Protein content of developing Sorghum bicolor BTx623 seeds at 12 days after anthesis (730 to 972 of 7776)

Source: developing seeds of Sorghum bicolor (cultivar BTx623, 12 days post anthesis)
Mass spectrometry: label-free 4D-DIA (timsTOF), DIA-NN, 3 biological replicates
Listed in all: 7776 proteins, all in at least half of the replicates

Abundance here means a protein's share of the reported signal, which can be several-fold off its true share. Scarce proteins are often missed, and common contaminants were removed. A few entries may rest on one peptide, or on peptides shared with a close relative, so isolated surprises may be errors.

730. Sb01g046360 Probable inactive acireductone dioxygenase 2 [C5WWY0]	0.025%
731. SORBI_3001G074700 Cytochrome c oxidase subunit VIa [C5WZ72]	0.025%
732. SORBI_3010G042800 Proteasome subunit beta [C5Z4C7]	0.025%
733. SORBI_3002G263800 Proteasome subunit beta [C5X5E3]	0.025%
734. SORBI_3004G212400 GrpE protein homolog [A0A1Z5RNN9]	0.025%
735. SORBI_3010G189700 Peptidase A1 domain-containing protein [C5Z5S4]	0.025%
736. SORBI_3003G024700 Peroxidase [C5XL59]	0.025%
737. SORBI_3007G186300 STI1/HOP DP domain-containing protein [C5YHK1]	0.025%
738. SORBI_3001G233532 E2 ubiquitin-conjugating enzyme [A0A1Z5S6Z7]	0.025%
739. SORBI_3010G237000 Uncharacterized protein [A0A194YM41]	0.025%
740. SORBI_3001G370700 Acyl carrier protein [C5WZS2]	0.025%
741. SORBI_3010G007400 Proteasome subunit beta [A0A194YGP1]	0.025%
742. SORBI_3009G245000 Glucose-1-phosphate adenylyltransferase [A0A1Z5R3X9]	0.025%
743. SORBI_3003G338000 Non-green plastid inner envelope membrane protein [C5XNA4]	0.025%
744. SORBI_3002G054700 Uncharacterized protein [C5XB29]	0.025%
745. SORBI_3001G123300 Uncharacterized protein [A0A1B6QIM7]	0.025%
746. SORBI_3009G077400 Uncharacterized protein [C5YUN5]	0.025%
747. SORBI_3001G011000 Elongation factor Tu [C5WSV4]	0.025%
748. SORBI_3003G248300 Ribokinase [C5XFY6]	0.025%
749. SORBI_3009G203500 Phosphotransferase [C5Z1D3]	0.025%
750. SORBI_3010G110000 Asparagine synthetase [glutamine-hydrolyzing] [C5Z846]	0.025%
751. SORBI_3004G224500 ATP-dependent Clp protease proteolytic subunit [C5XY66]	0.025%
752. SORBI_3006G158800 Short-chain dehydrogenase/reductase [C5YCW7]	0.025%
753. SORBI_3009G190800 Phloem sap 13 kDa protein 1 [A0A1Z5R412]	0.025%
754. SORBI_3002G316700 F-ATPase gamma subunit [A0A1B6QEH8]	0.024%
755. SORBI_3006G000100 Aconitate hydratase [C5YB69]	0.024%
756. SORBI_3010G001800 Single-stranded DNA binding protein Ssb-like OB fold domain-containing protein [C5Z230]	0.024%
757. SORBI_3004G018000 methenyltetrahydrofolate cyclohydrolase [A0A1Z5RKI8]	0.024%
758. SORBI_3001G481700 Eukaryotic translation initiation factor 3 subunit K [C5WVR8]	0.024%
759. SORBI_3007G176200 PCI domain-containing protein [C5YH21]	0.024%
760. SORBI_3007G179200 Proteasome subunit beta [C5YH49]	0.024%
761. SORBI_3006G252200 MPN domain-containing protein [C5Y9M7]	0.024%
762. SORBI_3001G364500 Peptide-methionine (R)-S-oxide reductase [C5WZL1]	0.024%
763. SORBI_3001G423300 Uncharacterized protein [C5WQ18]	0.024%
764. SORBI_3009G033500 Peroxidase [C5YZJ3]	0.024%
765. SORBI_3001G039400 40S ribosomal protein S26 [A0A1Z5S482]	0.024%
766. SORBI_3005G114800 Protein transport protein Sec24-like CEF [A0A1Z5RIK7]	0.024%
767. SORBI_3009G179100 Ribosomal protein eL8/eL30/eS12/Gadd45 domain-containing protein [C5YZY2]	0.024%
768. SORBI_3009G102900 Importin N-terminal domain-containing protein [C5YWA7]	0.024%
769. SORBI_3006G264300 Anamorsin homolog [A0A1B6PP24]	0.024%
770. SORBI_3004G232300 Annexin [C5XYN4]	0.024%
771. SORBI_3001G378800 fumarate hydratase [A0A1B6QND7]	0.024%
772. SORBI_3004G350200 K Homology domain-containing protein [C5XW10]	0.024%
773. SORBI_3001G116400 Glutamine synthetase [A0A1Z5S5L4]	0.024%
774. SORBI_3002G274900 Uncharacterized protein [C5X675]	0.024%
775. SORBI_3009G046800 AIG1-type G domain-containing protein [A0A1Z5R1K8]	0.024%
776. SORBI_3002G279700 3-dehydroquinate synthase, chloroplastic [C5X6V7]	0.024%
777. SORBI_3009G131400 Peptidase A1 domain-containing protein [A0A1Z5R2J2]	0.024%
778. SORBI_3001G455800 methionine--tRNA ligase [A0A1B6QR57]	0.024%
779. SORBI_3006G092800 PCI domain-containing protein [A0A1Z5RD40]	0.024%
780. SORBI_3005G034400 Pyruvate kinase [C5Y4L1]	0.024%
781. SORBI_3008G059900 Dihydrolipoamide acetyltransferase component of pyruvate dehydrogenase complex [A0A1Z5R4Y7]	0.024%
782. SORBI_3001G081100 Subtilisin-like protease [C5WS35]	0.024%
783. SORBI_3006G015800 Glycosyl hydrolase family 13 catalytic domain-containing protein [A0A1B6PJH1]	0.024%
784. SORBI_3002G033400 Ferredoxin--NADP reductase, chloroplastic [C5X9I1]	0.024%
785. SORBI_3002G259700 Pyruvate dehydrogenase E1 component subunit beta [C5X5A2]	0.024%
786. SORBI_3004G247000 Glutamine synthetase [A0A194YRE9]	0.024%
787. SORBI_3001G469200 COP9 signalosome complex subunit 4 [C5WUN5]	0.024%
788. SORBI_3001G460500 T-complex protein 1 subunit gamma [C5WTN6]	0.023%
789. SORBI_3003G012200 aspartate--tRNA ligase [A0A1B6Q0S3]	0.023%
790. SORBI_3007G166600 Superoxide dismutase [Cu-Zn] [C5YN49]	0.023%
791. SORBI_3003G331700 Thaumatin-like protein [C5XN52]	0.023%
792. SORBI_3001G412800 GST N-terminal domain-containing protein [A0A1B6QNZ1]	0.023%
793. SORBI_3004G092900 Aminopeptidase [C5XY28]	0.023%
794. SORBI_3001G048832 Mitochondrial pyruvate carrier [A0A1Z5S4E5]	0.023%
795. SORBI_3001G543300 Probable quinone oxidoreductase [A0A1B6QR86]	0.023%
796. SORBI_3002G386500 Mitochondrial ATP synthase 6 kDa subunit [C5X378]	0.023%
797. SORBI_3005G140500 Xaa-Pro aminopeptidase [C5Y3S6]	0.023%
798. SORBI_3007G134800 Dihydrolipoamide acetyltransferase component of pyruvate dehydrogenase complex [C5YL64]	0.023%
799. SORBI_3001G146000 Tubulin beta chain [C5WQE5]	0.023%
800. SORBI_3002G309500 Uncharacterized protein [C5X999]	0.023%
801. SORBI_3009G085200 Lactoylglutathione lyase [C5YV65]	0.023%
802. SORBI_3002G351400 Zeamatin-like protein [C5XCE2]	0.023%
803. SORBI_3008G034300 Uncharacterized protein [A0A1B6PBC4]	0.023%
804. SORBI_3002G167000 phosphoenolpyruvate carboxylase [C5X951]	0.023%
805. SORBI_3009G017500 Beta-hexosaminidase [C5YYX0]	0.023%
806. SORBI_3004G290100 Glutathione peroxidase [A0A194YS45]	0.023%
807. SORBI_3004G319800 20 kDa chaperonin, chloroplastic [C5XTN5]	0.023%
808. SORBI_3007G193200 Nucleoside phosphorylase domain-containing protein [C5YHS5]	0.023%
809. SORBI_3005G064400 Peptidase A1 domain-containing protein [C5Y684]	0.023%
810. SORBI_3003G098800 Uncharacterized protein [C5XEV5]	0.023%
811. SORBI_3005G030100 2-isopropylmalate synthase [C5Y4G6]	0.023%
812. SORBI_3009G234600 Chlorophyll a-b binding protein, chloroplastic [C5YVW5]	0.023%
813. SORBI_3010G044200 Glycolipid transfer protein domain-containing protein [C5Z4D9]	0.023%
814. SORBI_3004G011566 Catalase [A0A1Z5RKF8]	0.023%
815. SORBI_3003G253000 UBC core domain-containing protein [C5XG33]	0.023%
816. SORBI_3001G112600 Actin-1 [A0A1B6QIF9]	0.023%
817. SORBI_3009G051600 protein disulfide-isomerase [C5Z0K4]	0.023%
818. petA Cytochrome f [A1E9T7]	0.023%
819. SORBI_3009G138300 Beta-hexosaminidase [A0A1B6P8N6]	0.023%
820. SORBI_3004G307500 phenylalanine--tRNA ligase [A0A194YSE7]	0.023%
821. SORBI_3003G265400 threonine synthase [A0A1W0VZ25]	0.023%
822. SORBI_3009G160500 uracil phosphoribosyltransferase [C5YZ72]	0.023%
823. SORBI_3008G123600 Nucleoside diphosphate kinase [C5YPK6]	0.023%
824. SORBI_3002G054400 Pyruvate kinase [C5XB26]	0.023%
825. SORBI_3002G393000 Pyrrolidone-carboxylate peptidase [C5X3D7]	0.023%
826. SORBI_3010G206300 isoleucine--tRNA ligase [A0A1W0VU35]	0.023%
827. SORBI_3004G176700 ACT domain-containing protein ACR [A0A194YQ94]	0.023%
828. SORBI_3001G065800 Glutathione S-transferase [C5WY74]	0.023%
829. psaA Photosystem I P700 chlorophyll a apoprotein A1 [Q9T2L6]	0.023%
830. SORBI_3001G452100 Caleosin [A0A1Z5SAN6]	0.023%
831. SORBI_3002G220200 Formate--tetrahydrofolate ligase [A0A1W0W5I9]	0.023%
832. SORBI_3002G270700 RHOMBOID-like protein [C5X638]	0.023%
833. SORBI_3002G093300 Peptidase M20 dimerisation domain-containing protein [C5X247]	0.023%
834. SORBI_3004G278500 Metal-dependent protein hydrolase [C5Y0V5]	0.023%
835. SORBI_3009G209100 Hyaluronan/mRNA-binding protein domain-containing protein [A0A1B6P9M6]	0.023%
836. SORBI_3001G036900 40S ribosomal protein S23 [C5WV32]	0.023%
837. SORBI_3004G347600 V-type proton ATPase subunit H [A0A1Z5RQB2]	0.023%
838. SORBI_3006G034400 Amine oxidase [C5YDD2]	0.022%
839. SORBI_3001G522000 ADP/ATP translocase [C5WZZ8]	0.022%
840. SORBI_3004G326600 T-complex protein 1 subunit alpha [C5XUD0]	0.022%
841. SORBI_3009G232200 FAS1 domain-containing protein [C5YVJ8]	0.022%
842. SORBI_3007G123000 Uncharacterized protein [A0A1Z5R9L6]	0.022%
843. SORBI_3006G066800 1,4-alpha-glucan branching enzyme [A0A1Z5RCK4]	0.022%
844. SORBI_3005G103300 alcohol dehydrogenase [C5Y1X4]	0.022%
845. SORBI_3003G127100 Peroxidase [A0A1W0VX32]	0.022%
846. SORBI_3009G139800 Guanosine nucleotide diphosphate dissociation inhibitor [A0A1B6P8G3]	0.022%
847. SORBI_3009G218000 VIP1 protein [C5YUY0]	0.022%
848. SORBI_3003G280300 mitogen-activated protein kinase kinase [C5XIE1]	0.022%
849. SORBI_3003G222300 NADP-dependent oxidoreductase domain-containing protein [A0A1W0VYH4]	0.022%
850. SORBI_3010G219300 Uncharacterized protein [A0A194YLS9]	0.022%
851. SORBI_3003G407800 Nucleolar protein 58 [A0A1B6Q7Y9]	0.022%
852. SORBI_3003G270500 Farnesyl pyrophosphate synthase [C5XHL1]	0.022%
853. SORBI_3010G162000 Peroxidase [C5Z475]	0.022%
854. SORBI_3007G011600 K Homology domain-containing protein [A0A1B6PEY0]	0.022%
855. SORBI_3007G148800 DUF985 domain-containing protein [C5YLT8]	0.022%
856. SORBI_3005G175100 RNA helicase [A0A1B6PT78]	0.022%
857. SORBI_3001G193200 Cytochrome b5 heme-binding domain-containing protein [C5WVD0]	0.022%
858. SORBI_3009G050700 Importin subunit alpha [C5Z0J7]	0.022%
859. SORBI_3003G350700 Uncharacterized protein [C5XPN2]	0.022%
860. SORBI_3001G097100 Serine hydroxymethyltransferase [A0A1Z5S503]	0.022%
861. SORBI_3008G114700 Peroxidase [C5YP99]	0.022%
862. SORBI_3008G153500 K Homology domain-containing protein [C5YR01]	0.022%
863. SORBI_3002G410700 V-type proton ATPase subunit F [C5X4W8]	0.022%
864. SORBI_3010G132100 Thioredoxin-like protein Clot [C5Z1N7]	0.022%
865. SORBI_3003G405900 Mitochondrial import receptor subunit TOM20 [C5XGB6]	0.022%
866. SORBI_3004G080100 Fumarylacetoacetase [A0A194YPE9]	0.022%
867. SORBI_3004G202200 Elongation factor Tu [C5XWJ8]	0.022%
868. SORBI_3001G311100 Uncharacterized protein [C5WTK1]	0.022%
869. SORBI_3004G000400 Protein disulfide-isomerase [C5XRG2]	0.021%
870. SORBI_3009G256000 V-type proton ATPase subunit C [C5YX05]	0.021%
871. SORBI_3003G386000 fructokinase [C5XES8]	0.021%
872. SORBI_3007G023400 Succinate dehydrogenase [ubiquinone] iron-sulfur subunit, mitochondrial [A0A1Z5R8P3]	0.021%
873. CYN Cyanate hydratase [C5WYI7]	0.021%
874. SORBI_3003G333800 NADH-cytochrome b5 reductase [C5XN69]	0.021%
875. SORBI_3010G113000 Aldehyde dehydrogenase domain-containing protein [A0A194YIH8]	0.021%
876. SORBI_3010G101800 dynamin GTPase [C5Z7L3]	0.021%
877. SORBI_3006G058800 glycine--tRNA ligase [A0A1Z5RD75]	0.021%
878. SORBI_3001G382200 Eukaryotic translation initiation factor 2 subunit beta [C5X0U6]	0.021%
879. SORBI_3008G189100 soluble epoxide hydrolase [C5YT11]	0.021%
880. SORBI_3007G019501 EF-hand domain-containing protein [A0A1Z5R892]	0.021%
881. SORBI_3001G537200 Nascent polypeptide-associated complex subunit beta [C5WMP6]	0.021%
882. SORBI_3003G410200 E2 ubiquitin-conjugating enzyme [C5XGY6]	0.021%
883. SORBI_3007G179900 Probable 6-phosphogluconolactonase [A0A1Z5RAF3]	0.021%
884. SORBI_3010G185400 Phosphatase PP2A regulatory subunit A/Splicing factor 3B subunit 1-like HEAT repeat domain-containing protein [A0A194YK10]	0.021%
885. SORBI_3004G340400 Translation initiation factor eIF2B subunit epsilon [C5XV89]	0.021%
886. SORBI_3007G108100 Co-chaperone protein p23 [C5YKA7]	0.021%
887. SORBI_3004G272800 VHS domain-containing protein [A0A194YRU4]	0.021%
888. SORBI_3001G475500 Ras-related protein Rab11D [C5WUT9]	0.021%
889. SORBI_3002G073700 Methyltransferase [A0A1B6Q9V2]	0.021%
890. SORBI_3007G165600 Puromycin-sensitive aminopeptidase [C5YMT9]	0.021%
891. SORBI_3002G005600 pyridoxal 5'-phosphate synthase (glutamine hydrolyzing) [A0A1W0W1P7]	0.021%
892. SORBI_3001G178600 Paladin [A0A1Z5S6R1]	0.021%
893. SORBI_3003G170300 NADH dehydrogenase [ubiquinone] 1 alpha subcomplex subunit 6 [C5XLB7]	0.021%
894. SORBI_3001G095632 Cytochrome b-c1 complex subunit 8 [A0A1Z5S5B8]	0.021%
895. SORBI_3001G114400 phosphoribosylformylglycinamidine synthase [A0A1B6QIH6]	0.021%
896. SORBI_3006G109100 anthranilate synthase [A0A1B6PLE2]	0.021%
897. SORBI_3010G189300 Chlorophyll a-b binding protein, chloroplastic [A0A194YK35]	0.021%
898. SORBI_3005G187500 SS18 N-terminal domain-containing protein [C5Y6E8]	0.021%
899. SORBI_3003G310900 ubiquitinyl hydrolase 1 [A0A1B6Q6D7]	0.021%
900. SORBI_3007G092100 ADP-ribosylation factor 3 [C5YJL5]	0.021%
901. SORBI_3010G219700 fructose-bisphosphatase [C5Z7C5]	0.021%
902. SORBI_3003G350400 Osmotin-like protein [C5XPM9]	0.021%
903. SORBI_3009G072000 phosphoribosylformylglycinamidine cyclo-ligase [C5YUD2]	0.021%
904. SORBI_3006G146200 Uncharacterized protein [A0A1B6PM07]	0.021%
905. SORBI_3001G396900 Uncharacterized protein [A0A1B6QNQ2]	0.021%
906. SORBI_3001G435400 V-type proton ATPase subunit a [C5WQW9]	0.021%
907. SORBI_3002G078500 Bifunctional inhibitor/plant lipid transfer protein/seed storage helical domain-containing protein [A0A1B6Q9V3]	0.021%
908. SORBI_3008G175800 MBD domain-containing protein [C5YSF0]	0.021%
909. SORBI_3003G112800 CCT-beta [C5XFR5]	0.021%
910. SORBI_3005G186200 Patatin [C5Y6D5]	0.021%
911. SORBI_3004G173500 non-specific serine/threonine protein kinase [C5XU64]	0.021%
912. SORBI_3004G020000 Eukaryotic translation initiation factor 3 subunit J [C5XT21]	0.021%
913. SORBI_3002G093900 WH1 domain-containing protein [C5X2N4]	0.021%
914. SORBI_3009G164000 cysteine--tRNA ligase [A0A1B6P960]	0.021%
915. SORBI_3009G211700 C2H2-type domain-containing protein [C5YUI2]	0.021%
916. SORBI_3001G378300 Sucrose synthase [C5X0Q9]	0.021%
917. SORBI_3001G485800 CN hydrolase domain-containing protein [A0A1B6QQ64]	0.021%
918. SORBI_3003G424300 Pyrroline-5-carboxylate reductase [C5XHU2]	0.021%
919. SORBI_3003G110200 Enoyl reductase (ER) domain-containing protein [C5XFP2]	0.02%
920. SORBI_3001G022000 Peptidase M20 dimerisation domain-containing protein [C5WTX6]	0.02%
921. SORBI_3009G149400 Bifunctional aspartate aminotransferase and glutamate/aspartate-prephenate aminotransferase [C5YYD7]	0.02%
922. SORBI_3009G234400 Eukaryotic translation initiation factor 3 subunit D [C5YVW3]	0.02%
923. SORBI_3001G153400 MBD domain-containing protein [C5WR47]	0.02%
924. SORBI_3004G055100 Large ribosomal subunit protein uL15/eL18 domain-containing protein [C5XW37]	0.02%
925. SORBI_3002G262000 STI1/HOP DP domain-containing protein [C5X5C5]	0.02%
926. SORBI_3004G263500 Heat shock 70 kDa protein 17 [A0A194YRT1]	0.02%
927. SORBI_3001G100000 Glucose-1-phosphate adenylyltransferase [C5WLV9]	0.02%
928. SORBI_3007G171500 Cytochrome c domain-containing protein [A0A1B6PIA7]	0.02%
929. SORBI_3002G077900 Eukaryotic translation initiation factor 3 subunit E [A0A1B6Q9V6]	0.02%
930. SORBI_3003G442200 Uncharacterized protein [C5XJC6]	0.02%
931. SORBI_3003G110100 Cysteine synthase [C5XFP1]	0.02%
932. SORBI_3007G226100 14-3-3 domain-containing protein [C5YJQ8]	0.02%
933. SORBI_3002G414700 Ribosomal protein L22 [C5X5I6]	0.02%
934. SORBI_3009G013400 Amino acid selective channel protein [B3VTB6]	0.02%
935. SORBI_3001G369000 Beta-adaptin-like protein [C5WZP4]	0.02%
936. SORBI_3001G433200 Beta-galactosidase [C5WQU7]	0.02%
937. SORBI_3010G031400 Early nodulin-93-like [C5Z3T6]	0.02%
938. SORBI_3008G124400 UspA domain-containing protein [C5YPL2]	0.02%
939. SORBI_3009G189400 assimilatory sulfite reductase (ferredoxin) [C5Z0R1]	0.02%
940. SORBI_3001G202400 Cytochrome b5 heme-binding domain-containing protein [C5WWE9]	0.02%
941. SORBI_3003G244700 Pyruvate kinase [C5XFC4]	0.02%
942. SORBI_3007G078600 YTH domain-containing family protein [C5YIX6]	0.02%
943. SORBI_3003G359100 Sedoheptulose-1,7-bisphosphatase, chloroplastic [C5XPV6]	0.02%
944. SORBI_3001G387200 Uncharacterized protein [C5X1R2]	0.02%
945. SORBI_3003G193700 Carbamoyl phosphate synthase arginine-specific large chain, chloroplastic [C5XNR5]	0.02%
946. SORBI_3002G007200 Phytocyanin domain-containing protein [C5X780]	0.02%
947. SORBI_3002G279000 Proteasome subunit alpha type [C5X6V1]	0.02%
948. SORBI_3001G037900 NAD-dependent epimerase/dehydratase domain-containing protein [C5WV45]	0.02%
949. SORBI_3008G192700 Uncharacterized protein [A0A1B6PEV9]	0.019%
950. SORBI_3002G276000 Histone H2A [C5X685]	0.019%
951. SORBI_3003G221400 Uncharacterized protein [C5XR25]	0.019%
952. SORBI_3003G036000 Malic enzyme [A0A1W0VVM3]	0.019%
953. SORBI_3009G238900 Isocitrate dehydrogenase [NADP] [A0A1Z5R408]	0.019%
954. SORBI_3003G100000 Beta-glucosidase [A0A1B6Q2K6]	0.019%
955. SORBI_3003G143700 ATP citrate synthase [A0A1B6Q3C2]	0.019%
956. SORBI_3001G010700 PCI domain-containing protein [C5WSV1]	0.019%
957. SORBI_3001G516000 chitinase [C5WZU7]	0.019%
958. SORBI_3002G041100 nicotianamine aminotransferase [A0A1B6Q962]	0.019%
959. SORBI_3001G478700 Uncharacterized protein [C5WUW7]	0.019%
960. SORBI_3002G395000 Uncharacterized protein [C5X3Z0]	0.019%
961. SORBI_3002G309700 ATP synthase subunit delta', mitochondrial [C5X9A1]	0.019%
962. SORBI_3001G532100 PCI domain-containing protein [C5X110]	0.019%
963. SORBI_3003G201500 Uncharacterized protein [C5XPG8]	0.019%
964. SORBI_3001G472800 Inositol-3-phosphate synthase [A0A1B6QPZ9]	0.019%
965. SORBI_3010G277300 Delta(24)-sterol reductase [A0A194YN00]	0.019%
966. SORBI_3001G383100 hydroxyacylglutathione hydrolase [C5X1M7]	0.019%
967. SORBI_3007G071900 Obg-like ATPase 1 [C5YIF8]	0.019%
968. SORBI_3006G139000 Isocitrate lyase [C5YBU8]	0.019%
969. SORBI_3001G156100 Ornithine aminotransferase [C5WR74]	0.019%
970. SORBI_3003G330500 Proteasome subunit alpha type [C5XN40]	0.019%
971. SORBI_3001G388100 Uncharacterized protein [C5X1S0]	0.019%
972. RSZ19 Arginine/serine-rich splicing factor RSZ19 transcript II [C5XUC2]	0.019%